TFR2, Transferrin receptor protein 2, Homo sapiens

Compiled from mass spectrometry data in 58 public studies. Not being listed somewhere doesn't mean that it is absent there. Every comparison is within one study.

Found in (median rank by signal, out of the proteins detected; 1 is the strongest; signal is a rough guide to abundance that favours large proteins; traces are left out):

- bile; rank 460 of 2000 (2 studies, 310 to 610)
- skull; rank 660 of 3300 (1 study)
- UT-7 cells; rank 1300 of 5900 (1 study)
- hepatocytes; rank 1000 of 3500 (7 studies, 730 to 1800)
- liver; rank 1500 of 4700 (17 studies, middle half 1400 to 2300)
- urine; rank 1400 of 2200 (2 studies, 1200 to 1500)
- MEG-01 cells; rank 2700 of 7300 (2 studies, 200 to 5100)
- hepatocyte spheroids; rank 1900 of 3400 (2 studies, 1800 to 2000)
- primary hepatocytes; rank 2400 of 5400 (2 studies, 2300 to 2500)
- liver spheroids; rank 2600 of 5900 (1 study)
- K562 cells; rank 3100 of 6600 (12 studies, middle half 2200 to 4800)
- metastatic pancreatic ductal adenocarcinoma tumor; rank 3300 of 7000 (1 study)
- endometrium; rank 2600 of 4000 (1 study)
- HEL92.1.7 cells; rank 3200 of 5800 (1 study)
- HEL cells; rank 3200 of 5500 (1 study)
- Huh7 cells; rank 4500 of 8700 (4 studies, 930 to 6300)
- SET-2 cells; rank 3800 of 5900 (1 study)
- Huh7 cells (Homo sapiens with SARS coronavirus); rank 4100 of 6500 (1 study)
- Huh7 cells (Homo sapiens with Severe acute respiratory syndrome coronavirus 2); rank 4700 of 7600 (1 study)
- HepG2 cells; rank 4800 of 7300 (3 studies, 3000 to 5600)

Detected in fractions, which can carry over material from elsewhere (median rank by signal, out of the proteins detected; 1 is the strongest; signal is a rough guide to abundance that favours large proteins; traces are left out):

- liver, microsomes; rank 430 of 3800 (1 study)
- K562 cells, lysosomes; rank 860 of 3700 (1 study)

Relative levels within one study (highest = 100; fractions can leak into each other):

- UT-7 cells 100, HEL92.1.7 cells 20, SET-2 cells 13, MV4-11 cells 4, down to RS4;11 cells 1
- PEER cells 100, BE-13 cells 82, MHH-CALL-4 cells 19, KOPN-8 cells 15, down to COG-LL-394h cells 9

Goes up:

- serum-free substitute vs fetal bovine serum at seeding, 3 weeks culture, in 3D spheroids of primary human hepatocytes: 1.5x (n=4)
- 10 mM FAC vs untreated, in human Huh7 hepatoma cells: 2.2x (n=4)
- 10 mM FAC with copper vs untreated, in human Huh7 hepatoma cells: 1.9x (n=4)
- PMA vs untreated, in SNORD91A-inactivated cells, in human K562 cells with SNORD91A gene inactivated: 1.8x (n=4)
- ATP6V1E1 knockdown vs non-targeting control, in lysosomes isolated by Lyso-IP from human K562 CRISPRi cells (total lysosomal extract): 2.3x (n=3)
- imatinib vs untreated in K562, in human K562 chronic myeloid leukemia cells and their imatinib-resistant derivative ImR: 1.5x (n=4)
- LIN28A shRNA knockdown vs scrambled shRNA, in human imatinib-resistant ImR K562 cells transduced with shRNA: 1.6x (n=3)
- hepatocellular carcinoma vs intrahepatic cholangiocarcinoma on normal liver, in fresh-frozen tumour tissue from patients with liver or bile duct cancers: 9x (n=6)

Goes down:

- PRMT6 knockout vs none, both in JMJD5 knockout cells, in human HepG2 cells: 2x (n=3)
- CDS2 knockout vs control sgRNA, in human K562 leukemia cells: 1.8x (n=4)
- lymphocyte-rich hepatocellular carcinoma vs adjacent normal tissue, in formalin-fixed paraffin-embedded liver tissue from patients with hepatocellular carcinoma: 2.8x (n=13)

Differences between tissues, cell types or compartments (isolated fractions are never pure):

- hepatic stellate cells vs hepatocytes, in Homo sapiens: quantified only in Hepatocytes (n=3)
- liver sinusoidal endothelial cells vs hepatocytes, in Homo sapiens: quantified only in Hepatocytes (n=3)